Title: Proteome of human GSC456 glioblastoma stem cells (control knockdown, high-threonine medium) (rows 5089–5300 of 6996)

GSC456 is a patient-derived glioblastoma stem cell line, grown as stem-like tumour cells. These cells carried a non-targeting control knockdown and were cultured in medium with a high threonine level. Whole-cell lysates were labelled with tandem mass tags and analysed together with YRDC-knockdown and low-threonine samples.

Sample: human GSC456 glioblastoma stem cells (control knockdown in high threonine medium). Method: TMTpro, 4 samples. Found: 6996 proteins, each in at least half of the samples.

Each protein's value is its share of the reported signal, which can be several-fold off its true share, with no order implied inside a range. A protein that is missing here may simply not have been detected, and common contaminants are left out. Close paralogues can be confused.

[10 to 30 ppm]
ABCA2 (ATP-binding cassette sub-family A member 2) [A0A087WXK5]; AGGF1 (Angiogenic factor with G patch and FHA domains 1) [Q8N302]; AGRN (Agrin) [O00468]; AHCTF1 (Protein ELYS) [Q8WYP5]; ANKRD27 (Ankyrin repeat domain-containing protein 27) [Q96NW4]; AP5M1 (AP-5 complex subunit mu-1) [E7EQ45]; ARID4A (AT-rich interactive domain-containing protein 4A) [P29374]; ASAP2 (Arf-GAP with SH3 domain, ANK repeat and PH domain-containing protein 2) [O43150]; ATCAY (Caytaxin) [Q86WG3]; AVEN (Cell death regulator Aven) [Q9NQS1]; BBS1 (BBSome complex member BBS1) [Q8NFJ9]; BMP2K (BMP-2-inducible protein kinase) [Q9NSY1]; BST2 (Bone marrow stromal antigen 2) [Q10589]; BTBD2 (BTB/POZ domain-containing protein 2) [Q9BX70]; C9orf72 (Guanine nucleotide exchange C9orf72) [A0A2R8Y5K2]; CACUL1 (CDK2-associated and cullin domain-containing protein 1) [Q86Y37]; CARMIL1 (F-actin-uncapping protein LRRC16A) [Q5VZK9]; CARS (Cysteine--tRNA ligase, cytoplasmic) [E9PLP0].
CBARP (Voltage-dependent calcium channel beta subunit-associated regulatory protein) [Q8N350]; CCDC137 (Coiled-coil domain-containing protein 137) [Q6PK04]; CCDC40 (Coiled-coil domain-containing protein 40) [Q4G0X9]; CCDC59 (Thyroid transcription factor 1-associated protein 26) [Q9P031]; CCDC86 (Coiled-coil domain-containing protein 86) [Q9H6F5]; CCDC90B (Coiled-coil domain-containing protein 90B, mitochondrial) [Q9GZT6]; CCND3 (G1/S-specific cyclin-D3) [P30281]; CDH22 (Cadherin-22) [Q9UJ99]; CDK14 (Cyclin-dependent kinase 14) [O94921]; CDKN1A (Cyclin-dependent kinase inhibitor 1) [P38936]; CELSR2 (Cadherin EGF LAG seven-pass G-type receptor 2) [Q9HCU4]; CENPE (Centromere-associated protein E) [Q02224]; CHCHD2 (Coiled-coil-helix-coiled-coil-helix domain-containing protein 2) [Q9Y6H1]; CHMP6 (Charged multivesicular body protein 6) [I3L4A1]; CLMN (Calmin) [Q96JQ2]; CLYBL (Citramalyl-CoA lyase, mitochondrial) [Q8N0X4]; COPRS (Coordinator of PRMT5 and differentiation stimulator) [Q9NQ92]; COX7C (Cytochrome c oxidase subunit 7C, mitochondrial) [P15954].
CPAP (Centrosomal P4.1-associated protein) [Q9HC77]; CST3 (Cystatin-C) [P01034]; CTDSP1 (Carboxy-terminal domain RNA polymerase II polypeptide A small phosphatase 1) [H7C270]; DCAF11 (DDB1- and CUL4-associated factor 11) [Q8TEB1]; DCAF16 (DDB1- and CUL4-associated factor 16) [Q9NXF7]; DDX31 (ATP-dependent DNA helicase DDX31) [Q9H8H2]; DECR2 (Peroxisomal 2,4-dienoyl-CoA reductase [(3E)-enoyl-CoA-producing]) [Q9NUI1]; DENND4A (C-myc promoter-binding protein) [Q7Z401]; DMAC2L (ATP synthase subunit s, mitochondrial) [Q99766]; DMTN (Dematin) [Q08495]; DNAL1 (Dynein axonemal light chain 1) [Q4LDG9]; DPH6 (Diphthine--ammonia ligase) [Q7L8W6]; DPY30 (Protein dpy-30 homolog) [Q9C005]; DROSHA (Ribonuclease 3) [Q9NRR4]; DYM (Dymeclin) [Q7RTS9]; DYNLL2 (Dynein light chain 2, cytoplasmic) [Q96FJ2]; EBP (3-beta-hydroxysteroid-Delta(8),Delta(7)-isomerase) [Q15125]; EFNB3 (Ephrin-B3) [Q15768].
EFR3A (Protein EFR3 homolog A) [Q14156]; EI24 (Etoposide-induced protein 2.4 homolog) [O14681]; ELP6 (Elongator complex protein 6) [Q0PNE2]; EPB41L1 (Band 4.1-like protein 1) [A0A0C4DH22]; EPDR1 (Mammalian ependymin-related protein 1) [Q9UM22]; ERAL1 (GTPase Era, mitochondrial) [O75616]; ERI3 (ERI1 exoribonuclease 3) [O43414]; FADD (FAS-associated death domain protein) [Q13158]; FAM107B (Protein FAM107B) [C9JW51]; FARS2 (Phenylalanine--tRNA ligase, mitochondrial) [O95363]; FASTKD1 (FAST kinase domain-containing protein 1, mitochondrial) [Q53R41]; FGD1 (FYVE, RhoGEF and PH domain-containing protein 1) [P98174]; FHAD1 (Forkhead-associated domain-containing protein 1) [H0Y5P0]; FIGNL1 (Fidgetin-like protein 1) [Q6PIW4]; FLCN (Folliculin) [Q8NFG4]; FSTL1 (Follistatin-related protein 1) [Q12841]; FZD1 (Frizzled-1) [Q9UP38]; GALNS (N-acetylgalactosamine-6-sulfatase) [P34059].
GDPD1 (Lysophospholipase D GDPD1) [J3QQN7]; GNA12 (Guanine nucleotide-binding protein subunit alpha-12) [Q03113]; GNG2 (Guanine nucleotide-binding protein G(I)/G(S)/G(O) subunit gamma-2) [P59768]; GNPDA2 (Glucosamine-6-phosphate deaminase 2) [Q8TDQ7]; GSTM3 (Glutathione S-transferase Mu 3) [P21266]; GTPBP2 (GTP-binding protein 2) [Q9BX10]; GYG2 (Glycogenin-2) [O15488]; HEATR5B (HEAT repeat-containing protein 5B) [Q9P2D3]; HIRA (Protein HIRA) [P54198]; IFI35 (Interferon-induced 35 kDa protein) [P80217]; INTS9 (Integrator complex subunit 9) [Q9NV88]; ITFG1 (T-cell immunomodulatory protein) [Q8TB96]; KBTBD2 (Kelch repeat and BTB domain-containing protein 2) [Q8IY47]; KIAA1549 (UPF0606 protein KIAA1549) [Q9HCM3]; KIF16B (Kinesin-like protein KIF16B) [Q96L93]; KLHL26 (Kelch-like protein 26) [Q53HC5]; LDB1 (LIM domain-binding protein 1) [Q86U70]; LENG8 (Leukocyte receptor cluster member 8) [A0A087WUE4].
LIMCH1 (LIM and calponin homology domains-containing protein 1) [Q9UPQ0]; LIMD2 (LIM domain-containing protein 2) [Q9BT23]; LIMK2 (LIM domain kinase 2) [B5MC51]; LMBR1 (Limb region 1 protein homolog) [Q8WVP7]; LYZ (Lysozyme) [A0A0B4J259]; LZTR1 (Leucine-zipper-like transcriptional regulator 1) [Q8N653]; MAN1A2 (Mannosyl-oligosaccharide 1,2-alpha-mannosidase IB) [O60476]; MAN2B2 (Epididymis-specific alpha-mannosidase) [Q9Y2E5]; MAPK7 (Mitogen-activated protein kinase 7) [Q13164]; MAPKAPK3 (MAP kinase-activated protein kinase 3) [Q16644]; MEAF6 (Chromatin modification-related protein MEAF6) [Q9HAF1]; METTL8 (Methyltransferase-like protein) [E7ETE0]; MRPL42 (Large ribosomal subunit protein mL42) [Q9Y6G3]; MRPS21 (Small ribosomal subunit protein bS21m) [P82921]; MT-ND4 (NADH-ubiquinone oxidoreductase chain 4) [P03905]; MTMR2 (Phosphatidylinositol-3,5-bisphosphate 3-phosphatase MTMR2) [Q13614]; MTO1 (5-taurinomethyluridine-[tRNA] synthase subunit MTO1, mitochondrial) [Q9Y2Z2]; MYC (Myc proto-oncogene protein) [A0A087WVR4].
NDUFV3 (NADH dehydrogenase [ubiquinone] flavoprotein 3, mitochondrial) [P56181]; NGEF (Ephexin-1) [Q8N5V2]; NHEJ1 (Non-homologous end-joining factor 1) [Q9H9Q4]; NKAP (NF-kappa-B-activating protein) [Q8N5F7]; NOL8 (Nucleolar protein 8) [F5H101]; NSMAF (Protein FAN) [Q92636]; NUDT15 (Nucleotide triphosphate diphosphatase NUDT15) [Q9NV35]; NUDT6 (Nucleoside diphosphate-linked moiety X motif 6) [P53370]; NUSAP1 (Nucleolar and spindle-associated protein 1) [Q9BXS6]; OXSM (3-oxoacyl-[acyl-carrier-protein] synthase, mitochondrial) [Q9NWU1]; PCDH1 (Protocadherin-1) [Q08174]; PEAK1 (Inactive tyrosine-protein kinase PEAK1) [Q9H792]; PGPEP1 (Pyroglutamyl-peptidase 1) [Q9NXJ5]; PHF8 (Histone lysine demethylase PHF8) [H0Y3N9]; PIGO (GPI ethanolamine phosphate transferase 3, catalytic subunit) [Q8TEQ8]; PLCL2 (Inactive phospholipase C-like protein 2) [Q9UPR0]; POLE3 (DNA polymerase epsilon subunit 3) [Q9NRF9]; POLE4 (DNA polymerase epsilon subunit 4) [Q9NR33].
POM121C (Nuclear envelope pore membrane protein POM 121C) [A8CG34]; POU3F2 (POU domain, class 3, transcription factor 2) [P20265]; PPM1E (Protein phosphatase 1E) [Q8WY54]; PPP1R11 (E3 ubiquitin-protein ligase PPP1R11) [O60927]; PRKD2 (Serine/threonine-protein kinase D2) [Q9BZL6]; PRMT9 (Protein arginine N-methyltransferase 9) [Q6P2P2]; PSTPIP2 (Proline-serine-threonine phosphatase-interacting protein 2) [Q9H939]; PTGR1 (Prostaglandin reductase 1) [Q14914]; PTPRS (Receptor-type tyrosine-protein phosphatase S) [Q13332]; RAB22A (Ras-related protein Rab-22A) [Q9UL26]; RAB39B (Ras-related protein Rab-39B) [Q96DA2]; RALGPS2 (Ras-specific guanine nucleotide-releasing factor RalGPS2) [Q86X27]; RAMAC (RNA guanine-N7 methyltransferase activating subunit) [Q9BTL3]; RAP1GAP (Rap1 GTPase-activating protein 1) [P47736]; RBFOX2 (RNA binding protein fox-1 homolog 2) [O43251]; RCHY1 (RING finger and CHY zinc finger domain-containing protein 1) [Q96PM5]; RCL1 (RNA 3'-terminal phosphate cyclase-like protein) [Q9Y2P8]; REEP3 (Receptor expression-enhancing protein 3) [Q6NUK4].
REL (Proto-oncogene c-Rel) [Q04864]; RETREG3 (Reticulophagy regulator 3) [Q86VR2]; RHPN2 (Rhophilin-2) [Q8IUC4]; RMI1 (RecQ-mediated genome instability protein 1) [Q9H9A7]; RNASEH2C (Ribonuclease H2 subunit C) [H0YEF3]; RP9 (Retinitis pigmentosa 9 protein) [Q8TA86]; RPS6KB1 (Ribosomal protein S6 kinase beta-1) [P23443]; S100B (Protein S100-B) [P04271]; SAP130 (Histone deacetylase complex subunit SAP130) [Q9H0E3]; SARDH (Sarcosine dehydrogenase, mitochondrial) [Q9UL12]; SBF2 (Myotubularin-related protein 13) [Q86WG5]; SCN4B (Sodium channel regulatory subunit beta-4) [Q8IWT1]; SCPEP1 (Retinoid-inducible serine carboxypeptidase) [Q9HB40]; SECISBP2 (Selenocysteine insertion sequence-binding protein 2) [Q96T21]; SELENOK (Selenoprotein K) [Q9Y6D0]; SEMA6A (Semaphorin-6A) [Q9H2E6]; SERINC5 (Serine incorporator 5) [A0A0J9YYI4]; SFXN2 (Sideroflexin-2) [Q96NB2].
SGPP1 (Sphingosine-1-phosphate phosphatase 1) [Q9BX95]; SH3BP2 (SH3 domain-binding protein 2) [P78314]; SH3PXD2A (SH3 and PX domain-containing protein 2A) [Q5TCZ1]; SLC25A32 (Solute carrier family 25 member 32) [Q9H2D1]; SMYD3 (Histone-lysine N-methyltransferase SMYD3) [Q9H7B4]; SPAG1 (Sperm-associated antigen 1) [Q07617]; SPPL2A (Signal peptide peptidase-like 2A) [Q8TCT8]; SREBF2 (Sterol regulatory element-binding protein 2) [Q12772]; SSSCA1 (Sjoegren syndrome/scleroderma autoantigen 1) [G3V1B8]; STIM2 (Stromal interaction molecule 2) [A0A1W2PRA1]; STK38 (Serine/threonine-protein kinase 38) [Q15208]; TAF6L (TAF6-like RNA polymerase II p300/CBP-associated factor-associated factor 65 kDa subunit 6L) [Q9Y6J9]; TBC1D17 (TBC1 domain family member 17) [Q9HA65]; TBCK (TBC domain-containing protein kinase-like protein) [Q8TEA7]; TEDC1 (Tubulin epsilon and delta complex protein 1) [F8VP51]; TEX2 (Testis-expressed protein 2) [Q8IWB9]; TFB2M (Dimethyladenosine transferase 2, mitochondrial) [Q9H5Q4]; TFCP2 (Alpha-globin transcription factor CP2) [Q12800].
TFE3 (Transcription factor E3) [P19532]; TGFBR1 (Receptor protein serine/threonine kinase) [B4DY26]; THTPA (Thiamine-triphosphatase) [Q9BU02]; TIMP1 (Metalloproteinase inhibitor 1) [P01033]; TK2 (Thymidine kinase 2, mitochondrial) [O00142]; TM7SF3 (Transmembrane 7 superfamily member 3) [H0YFW7]; TMEM106B (Transmembrane protein 106B) [Q9NUM4]; TMEM14C (Transmembrane protein 14C) [Q9P0S9]; TMEM164 (Transmembrane protein 164) [Q9H617]; TOPBP1 (DNA topoisomerase 2-binding protein 1) [Q92547]; TOR3A (Torsin-3A) [Q9H497]; TPCN1 (Two pore calcium channel protein 1) [B7Z3R2]; TRAPPC14 (Trafficking protein particle complex subunit 14) [Q8WVR3]; TRIM13 (E3 ubiquitin-protein ligase TRIM13) [O60858]; TRIM3 (Tripartite motif-containing protein 3) [O75382]; TRPS1 (Zinc finger transcription factor Trps1) [Q9UHF7]; TSEN2 (tRNA-splicing endonuclease subunit Sen2) [Q8NCE0]; TTC7B (Tetratricopeptide repeat protein 7B) [Q86TV6].
UBA7 (Ubiquitin-like modifier-activating enzyme 7) [P41226]; UBN1 (Ubinuclein-1) [Q9NPG3]; UHRF2 (E3 ubiquitin-protein ligase UHRF2) [Q96PU4]; UIMC1 (BRCA1-A complex subunit RAP80) [Q96RL1]; USP1 (Ubiquitin carboxyl-terminal hydrolase 1) [O94782]; VGLL4 (Transcription cofactor vestigial-like protein 4) [Q14135]; VHL (von Hippel-Lindau disease tumor suppressor) [P40337]; WASHC2C (WASH complex subunit 2C) [Q9Y4E1]; WDR13 (WD repeat-containing protein 13) [Q9H1Z4]; WDR45 (WD repeat domain phosphoinositide-interacting protein 4) [Q9Y484]; WDR54 (WD repeat-containing protein 54) [Q9H977]; WIPF3 (WAS/WASL-interacting protein family member 3) [A6NGB9]; YBEY (Endoribonuclease YbeY) [P58557]; ZFAND6 (AN1-type zinc finger protein 6) [Q6FIF0].